Title: Rhodotorula toruloides RHTO_02473 – Transcription corepressor [M7WK40]

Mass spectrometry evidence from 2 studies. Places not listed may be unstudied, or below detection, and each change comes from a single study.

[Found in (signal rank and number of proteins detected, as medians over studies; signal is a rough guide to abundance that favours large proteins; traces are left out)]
• cultured cells | rank 1500 of 3000 (2 studies, 910 to 2000)

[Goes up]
• 120 h stationary phase vs 48 h exponential phase — Rhodotorula toruloides cells grown on xylose in batch bioreactors — 2.4× (n=3)
• 168 h late stationary phase vs 48 h exponential phase — Rhodotorula toruloides cells grown on xylose in batch bioreactors — 3.1× (n=3)